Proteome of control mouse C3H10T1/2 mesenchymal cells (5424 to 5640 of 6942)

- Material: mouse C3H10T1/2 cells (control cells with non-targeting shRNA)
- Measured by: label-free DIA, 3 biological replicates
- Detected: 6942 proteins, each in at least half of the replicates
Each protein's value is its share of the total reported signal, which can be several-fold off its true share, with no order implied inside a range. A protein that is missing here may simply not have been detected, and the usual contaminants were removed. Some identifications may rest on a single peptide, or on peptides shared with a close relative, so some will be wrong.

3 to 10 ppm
- Abtb2 Ankyrin repeat and BTB/POZ domain-containing protein 2 [Q7TQI7]
- Actr5 Actin-related protein 5 [Q80US4]
- Adamts1 A disintegrin and metalloproteinase with thrombospondin motifs 1 [P97857]
- Adissp Adipose-secreted signaling protein [Q9D1K7]
- Aff1 AF4/FMR2 family member 1 [O88573]
- Afmid Kynurenine formamidase [Q8K4H1]
- Alg8 Dolichyl pyrophosphate Glc1Man9GlcNAc2 alpha-1,3-glucosyltransferase [Q6P8H8]
- Ambra1 Activating molecule in BECN1-regulated autophagy protein 1 [A2AH22]
- Ap4b1 AP-4 complex subunit beta-1 [Q9WV76]
- Arf2 ADP-ribosylation factor 2 [Q8BSL7]
- Arhgap21 Rho GTPase-activating protein 21 [Q6DFV3]
- Arhgef10l Rho guanine nucleotide exchange factor 10-like protein [A2AWP8]
- Arhgef19 Rho guanine nucleotide exchange factor 19 [Q8BWA8]
- Asah2 Neutral ceramidase [Q9JHE3]
- Atad5 ATPase family AAA domain-containing protein 5 [Q4QY64]
- Atg14 Beclin 1-associated autophagy-related key regulator [Q8CDJ3]
- Atp13a3 Polyamine-transporting ATPase 13A3 [Q5XF89]
- Atr Serine/threonine-protein kinase ATR [Q9JKK8]
- Atxn1 Ataxin-1 [P54254]
- B3gat3 Galactosylgalactosylxylosylprotein 3-beta-glucuronosyltransferase 3 [P58158]
- B3GNT2 N-acetyllactosaminide beta-1,3-N-acetylglucosaminyltransferase 2 [Q9Z222]
- Bclaf3 BCLAF1 and THRAP3 family member 3 [A2AG58]
- Bmal1 Basic helix-loop-helix ARNT-like protein 1 [Q9WTL8]
- Casp2 Caspase-2 [P29594]
- Cavin4 Caveolae-associated protein 4 [A2AMM0]
- Ccdc127 Coiled-coil domain-containing protein 127 [Q3TC33]
- Ccdc167 Coiled-coil domain-containing protein 167 [Q9D162]
- Ccz1 Vacuolar fusion protein CCZ1 homolog [Q8C1Y8]
- Cdc42ep3 Cdc42 effector protein 3 [Q9CQC5]
- Cdca3 Cell division cycle-associated protein 3 [Q99M54]
- Cdk5rap1 Mitochondrial tRNA methylthiotransferase CDK5RAP1 [Q8BTW8]
- Cebpd CCAAT/enhancer-binding protein delta [Q00322]
- Cenpc Centromere protein C [P49452]
- Cenpt Centromere protein T [Q3TJM4]
- Clcn6 H(+)/Cl(-) exchange transporter 6 [O35454]
- Cnnm3 Metal transporter CNNM3 [Q32NY4]
- Coq6 Ubiquinone biosynthesis monooxygenase COQ6, mitochondrial [Q8R1S0]
- Cox10 Protoheme IX farnesyltransferase, mitochondrial [Q8CFY5]
- Cox18 Cytochrome c oxidase assembly protein COX18, mitochondrial [Q8VC74]
- Cplx1/Cplx2 Complexin-1 [P63040]
- Crebbp Histone lysine acetyltransferase CREBBP [P45481]
- Cript Cysteine-rich PDZ-binding protein [O70333]
- Ctcf Transcriptional repressor CTCF [Q61164]
- Ctif CBP80/20-dependent translation initiation factor [Q6PEE2]
- Cyp2j6 Cytochrome P450 2J6 [O54750]
- Dcaf7 DDB1- and CUL4-associated factor 7 [P61963]
- Dck Deoxycytidine kinase [P43346]
- Ddx55 ATP-dependent RNA helicase DDX55 [Q6ZPL9]
- Derl2 Derlin-2 [Q8BNI4]
- Derpc Decreased expression in renal and prostate cancer protein [P0CG14]
- Dmd/Drp2 Dystrophin [P11531]
- Dnajc15 DnaJ homolog subfamily C member 15 [Q78YY6]
- Dtl Denticleless protein homolog [Q3TLR7]
- Dtx3 Probable E3 ubiquitin-protein ligase DTX3 [Q80V91]
- Dus1l tRNA-dihydrouridine(16/17) synthase [NAD(P)(+)]-like [Q8C2P3]
- Dusp14 Dual specificity protein phosphatase 14 [Q9JLY7]
- Dync2i2 Cytoplasmic dynein 2 intermediate chain 2 [Q5U4F6]
- Eif1a Eukaryotic translation initiation factor 1A [Q60872]
- Elf2 ETS-related transcription factor Elf-2 [Q9JHC9]
- Epg5 Ectopic P granules protein 5 homolog [Q80TA9]
- Ephb4 Ephrin type-B receptor 4 [P54761]
- Errfi1 ERBB receptor feedback inhibitor 1 [Q99JZ7]
- Evl Ena/VASP-like protein [P70429]
- F8a1 40-kDa huntingtin-associated protein [Q00558]
- Faap100 Fanconi anemia core complex-associated protein 100 [A2ACJ2]
- Fam110c Protein FAM110C [Q8VE94]
- Fam234b Protein FAM234B [Q8BYI8]
- Fanca Fanconi anemia group A protein homolog [Q9JL70]
- Fbxo45 F-box/SPRY domain-containing protein 1 [Q8K3B1]
- Fchsd2 F-BAR and double SH3 domains protein 2 [Q3USJ8]
- Fcsk L-fucose kinase [Q7TMC8]
- Ferry3 FERRY endosomal RAB5 effector complex subunit 3 [Q91YN0]
- Firrm FIGNL1-interacting regulator of recombination and mitosis [Q3TQQ9]
- Ftsj1 tRNA (cytidine(32)/guanosine(34)-2'-O)-methyltransferase [Q8CBC7]
- Gamt Guanidinoacetate N-methyltransferase [O35969]
- Gdpgp1 GDP-D-glucose phosphorylase 1 [Q3TLS3]
- Ggcx Vitamin K-dependent gamma-carboxylase [Q9QYC7]
- Ggnbp2 Gametogenetin-binding protein 2 [Q5SV77]
- Grpel2 GrpE protein homolog 2, mitochondrial [O88396]
- Gtf2a2 Transcription initiation factor IIA subunit 2 [Q80ZM7]
- Gtpbp3 5-taurinomethyluridine-[tRNA] synthase subunit GTPB3, mitochondrial [Q923K4]
- Hdac8 Histone deacetylase 8 [Q8VH37]
- Hmces Abasic site processing protein HMCES [Q8R1M0]
- Iba57 Iron-sulfur cluster assembly factor IBA57, mitochondrial [Q8CAK1]
- Ifngr1 Interferon gamma receptor 1 [P15261]
- Ift80 Intraflagellar transport protein 80 homolog [Q8K057]
- Ints15 Integrator complex subunit 15 [Q8BGA7]
- Iqce IQ domain-containing protein E [Q6PCQ0]
- Itfg2 KICSTOR complex protein ITFG2 [Q91WI7]
- Kalrn Kalirin [A2CG49]
- Kras GTPase KRas [P32883]
- Kti12 Protein KTI12 homolog [Q9D1R2]
- Lcmt2 tRNA wybutosine-synthesizing protein 4 [Q8BYR1]
- Letmd1 LETM1 domain-containing protein 1 [Q924L1]
- Lin54 Protein lin-54 homolog [Q571G4]
- Lmbrd2 G-protein coupled receptor-associated protein LMBRD2 [Q8C561]
- Lpin1 Phosphatidate phosphatase LPIN1 [Q91ZP3]
- Lpin2 Phosphatidate phosphatase LPIN2 [Q99PI5]
- Lrba Lipopolysaccharide-responsive and beige-like anchor protein [Q9ESE1]
- Madd MAP kinase-activating death domain protein [Q80U28]
- Manea Glycoprotein endo-alpha-1,2-mannosidase [Q6NXH2]
- Mbd1 Methyl-CpG-binding domain protein 1 [Q9Z2E2]
- Mbip MAP3K12-binding inhibitory protein 1 [Q99LQ1]
- Mcl1 Induced myeloid leukemia cell differentiation protein Mcl-1 homolog [P97287]
- Mcub Calcium uniporter regulatory subunit MCUb, mitochondrial [Q810S1]
- Med10 Mediator of RNA polymerase II transcription subunit 10 [Q9CXU0]
- Med13 Mediator of RNA polymerase II transcription subunit 13 [Q5SWW4]
- Metap1d Methionine aminopeptidase 1D, mitochondrial [Q9CPW9]
- Mmab Corrinoid adenosyltransferase MMAB [Q9D273]
- Mocs1 Molybdenum cofactor biosynthesis protein 1 [Q5RKZ7]
- Mrpl30 Large ribosomal subunit protein uL30m [Q9D7N6]
- Mrpl54 Large ribosomal subunit protein mL54 [Q9CPW3]
- Msl1 Male-specific lethal 1 homolog [Q6PDM1]
- Mtcl1 Microtubule cross-linking factor 1 [Q3UHU5]
- Mtmr14 Phosphatidylinositol-3,5-bisphosphate 3-phosphatase MTMR14 [Q8VEL2]
- Mtrf1l Peptide chain release factor 1-like, mitochondrial [Q8BJU9]
- Mxra8 Matrix remodeling-associated protein 8 [Q9DBV4]
- Nav1 Neuron navigator 1 [Q8CH77]
- Nbr1 Next to BRCA1 gene 1 protein [P97432]
- Ndst1 Bifunctional heparan sulfate N-deacetylase/N-sulfotransferase 1 [Q3UHN9]
- Ndufab1 Acyl carrier protein, mitochondrial [Q9CR21]
- Nek4 Serine/threonine-protein kinase Nek4 [Q9Z1J2]
- Nf2 Merlin [P46662]
- Nfkbie NF-kappa-B inhibitor epsilon [O54910]
- Nktr NK-tumor recognition protein [P30415]
- Nmt1 Glycylpeptide N-tetradecanoyltransferase 1 [O70310]
- Nnmt Nicotinamide N-methyltransferase [O55239]
- Nrde2 Nuclear exosome regulator NRDE2 [Q80XC6]
- Nudt8 Mitochondrial coenzyme A diphosphatase NUDT8 [Q9CR24]
- Nufip1 FMR1-interacting protein NUFIP1 [Q9QXX8]
- Odr4 Protein odr-4 homolog [Q4PJX1]
- Ogg1 N-glycosylase/DNA lyase [O08760]
- Oscp1 Protein OSCP1 [Q8BHW2]
- Pde4a/Pde4d 3',5'-cyclic-AMP phosphodiesterase 4A [O89084]
- Pdzrn3 E3 ubiquitin-protein ligase PDZRN3 [Q69ZS0]
- Pex3 Peroxisomal biogenesis factor 3 [Q9QXY9]
- Phf14 PHD finger protein 14 [Q9D4H9]
- Phka1 Phosphorylase b kinase regulatory subunit alpha, skeletal muscle isoform [P18826]
- Phka2 Phosphorylase b kinase regulatory subunit alpha, liver isoform [Q8BWJ3]
- Phospho1 Phosphoethanolamine/phosphocholine phosphatase [Q8R2H9]
- Pkp2 Plakophilin-2 [Q9CQ73]
- Polg2 DNA polymerase subunit gamma-2 [Q9QZM2]
- Pop7 Ribonuclease P protein subunit p20 [Q9DCH2]
- Pou2f1/Pou2f3/Pou2f2 POU domain, class 2, transcription factor 1 [P25425]
- Ppif Peptidyl-prolyl cis-trans isomerase F, mitochondrial [Q99KR7]
- Prdm10 PR domain zinc finger protein 10 [Q3UTQ7]
- Prkce Protein kinase C epsilon type [P16054]
- Pros1 Vitamin K-dependent protein S [Q08761]
- Ptk7 Inactive tyrosine-protein kinase 7 [Q8BKG3]
- Ptprg Receptor-type tyrosine-protein phosphatase gamma [Q05909]
- Rad51 DNA repair protein RAD51 homolog 1 [Q08297]
- Rad54b DNA repair and recombination protein RAD54B [Q6PFE3]
- Rassf1 Ras association domain-containing protein 1 [Q99MK9]
- Retreg1 Reticulophagy regulator 1 [Q8VE91]
- Rhpn2 Rhophilin-2 [Q8BWR8]
- Ric8b Chaperone Ric-8B [Q80XE1]
- Rmdn1 Regulator of microtubule dynamics protein 1 [Q9DCV4]
- Rmdn2 Regulator of microtubule dynamics protein 2 [Q8BSE0]
- Rnf220 E3 ubiquitin-protein ligase Rnf220 [Q6PDX6]
- Rnf34 E3 ubiquitin-protein ligase RNF34 [Q99KR6]
- Rnpc3 RNA-binding region-containing protein 3 [Q3UZ01]
- Rtkn Rhotekin [Q8C6B2]
- Runx1 Runt-related transcription factor 1 [Q03347]
- Rusf1 RUS family member 1 [Q91W34]
- Sall2 Sal-like protein 2 [Q9QX96]
- Samd1 Sterile alpha motif domain-containing protein 1 [D3YXK1]
- Samd4b Protein Smaug homolog 2 [Q80XS6]
- Scap Sterol regulatory element-binding protein cleavage-activating protein [Q6GQT6]
- Senp7 Sentrin-specific protease 7 [Q8BUH8]
- Sgk1 Serine/threonine-protein kinase Sgk1 [Q9WVC6]
- Shq1 Protein SHQ1 homolog [Q7TMX5]
- Siae Sialate O-acetylesterase [P70665]
- Sik2 Serine/threonine-protein kinase SIK2 [Q8CFH6]
- Slc10a7 Sodium/bile acid cotransporter 7 [Q5PT53]
- Slc25a44 Solute carrier family 25 member 44 [Q8BGF9]
- Slc30a4 Probable proton-coupled zinc antiporter SLC30A4 [O35149]
- Slc41a3 Solute carrier family 41 member 3 [Q921R8]
- Smap1 Stromal membrane-associated protein 1 [Q91VZ6]
- Smarcal1 SWI/SNF-related matrix-associated actin-dependent regulator of chromatin subfamily A-like protein 1 [Q8BJL0]
- Smg7 Nonsense-mediated mRNA decay factor SMG7 [Q5RJH6]
- Spen Msx2-interacting protein [Q62504]
- Styx Serine/threonine/tyrosine-interacting protein [Q60969]
- Tada3 Transcriptional adapter 3 [Q8R0L9]
- Tasor2 Protein TASOR 2 [Q5DTT3]
- Tbc1d32 Protein broad-minded [Q3URV1]
- Tcf12 Transcription factor 12 [Q61286]
- Tefm Transcription elongation factor, mitochondrial [Q5SSK3]
- Tfb2m Dimethyladenosine transferase 2, mitochondrial [Q3TL26]
- Thap11 THAP domain-containing protein 11 [Q9JJD0]
- Timmdc1 Complex I assembly factor TIMMDC1, mitochondrial [Q8BUY5]
- Tk2 Thymidine kinase 2, mitochondrial [Q9R088]
- Tle5 TLE family member 5 [P63002]
- Tmem245 Transmembrane protein 245 [B1AZA5]
- Tmem67 Meckelin [Q8BR76]
- Tnc Tenascin [Q80YX1]
- Tnk2 Activated CDC42 kinase 1 [O54967]
- Trdmt1 tRNA (cytosine(38)-C(5))-methyltransferase [O55055]
- Trmu Mitochondrial tRNA-specific 2-thiouridylase 1 [Q9DAT5]
- Tspan14 Tetraspanin-14 [Q8QZY6]
- Tspan9 Tetraspanin-9 [Q8BJU2]
- Tubgcp6 Gamma-tubulin complex component 6 [G5E8P0]
- Tyk2 Non-receptor tyrosine-protein kinase TYK2 [Q9R117]
- Ubap1 Ubiquitin-associated protein 1 [Q8BH48]
- Usb1 U6 snRNA phosphodiesterase 1 [Q91W78]
- Usp3 Ubiquitin carboxyl-terminal hydrolase 3 [Q91W36]
- Vgll3 Transcription cofactor vestigial-like protein 3 [P85442]
- Vps37b Vacuolar protein sorting-associated protein 37B [Q8R0J7]
- Wasf1 Actin-binding protein WASF1 [Q8R5H6]
- Wdr59 GATOR2 complex protein WDR59 [Q8C0M0]
- Wdtc1 WD and tetratricopeptide repeats protein 1 [Q80ZK9]
- Yeats4 YEATS domain-containing protein 4 [Q9CR11]
- Zc3hav1l Zinc finger CCCH-type antiviral protein 1-like [Q8BFR1]
- Zdhhc5 Palmitoyltransferase ZDHHC5 [Q8VDZ4]
- Zdhhc8 Palmitoyltransferase ZDHHC8 [Q5Y5T5]
- Zfyve19 Abscission/NoCut checkpoint regulator [Q9DAZ9]
- Zfyve27 Protrudin [Q3TXX3]
- Zscan26 Zinc finger and SCAN domain-containing protein 26 [Q5RJ54]